# Caenorhabditis elegans 2-hydroxyacyl-CoA lyase 2 (T26C12.1)

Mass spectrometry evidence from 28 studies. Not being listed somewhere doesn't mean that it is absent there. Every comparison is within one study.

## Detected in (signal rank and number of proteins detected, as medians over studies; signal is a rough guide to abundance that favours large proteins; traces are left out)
• intestine; rank 340 of 2100 (1 study)
• young adult; rank 810 of 4900 (3 studies, 500 to 980)
• larva; rank 740 of 3300 (1 study)
• whole body; rank 1100 of 5100 (7 studies, 300 to 2100)
• whole animal; rank 1100 of 5000 (3 studies, 1000 to 2900)
• L4 larva; rank 1000 of 3800 (2 studies, 960 to 1000)
• whole organism; rank 1100 of 4100 (6 studies, 910 to 1500)
• gravid adult; rank 1000 of 3400 (1 study)
• dauer larva; rank 1400 of 3100 (1 study)
• whole worm; rank 970 of 1400 (1 study)
• adult worm; rank 1200 of 2100 (1 study)
• gonad; rank 1500 of 2500 (1 study)

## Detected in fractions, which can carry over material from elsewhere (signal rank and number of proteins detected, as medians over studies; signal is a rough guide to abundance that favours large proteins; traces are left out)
• L4 larva, mitochondria; rank 270 of 5900 (1 study)
• whole animal, polysomes; rank 580 of 2900 (1 study)
• whole-animal lysate, insoluble fraction; rank 660 of 2700 (1 study)
• whole-animal lysate, soluble fraction; rank 880 of 4000 (1 study)
• whole animal, insoluble fraction; rank 880 of 3900 (1 study)

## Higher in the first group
• L3 larvae (exiting dauer) vs dauer larvae [whole daf-2(e1370) mutant Caenorhabditis elegans larvae]: 3.6× (n=3)
• added Sip1 vs no added chaperone [insoluble fraction of lysate from non-synchronized hsp-17 deletion Caenorhabditis elegans heated at 37 °C]: 2.2× (n=4)

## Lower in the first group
• adult day 10 vs adult day 5 [single whole adult Caenorhabditis elegans worms]: 1.6× (n=10)
• day 6 vs day 0, wild type [insoluble protein aggregates from Caenorhabditis elegans]: 1.6× (n=3)
• added Sip1 vs no added chaperone [soluble fraction of lysate from non-synchronized hsp-17 deletion Caenorhabditis elegans heated at 37 °C]: 1.8× (n=4)
• day 15 vs day 1 of adulthood, wild type [whole adult C. elegans worms]: 1.6× (n=4)

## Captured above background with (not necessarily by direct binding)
• SUTU-7::TurboID pull-down vs rab-3 promoter TurboID control pull-down [streptavidin pull-downs from whole-worm lysates of Caenorhabditis elegans]: 30× (n=3)

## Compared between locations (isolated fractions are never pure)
• gonad vs intestine, single-worm tissue [Caenorhabditis elegans]: 23× lower (n=6)
• gonad vs intestine, tissue pooled from five worms [Caenorhabditis elegans]: 17× lower (n=4)
• gonad vs intestine [Caenorhabditis elegans]: 16× lower (n=3)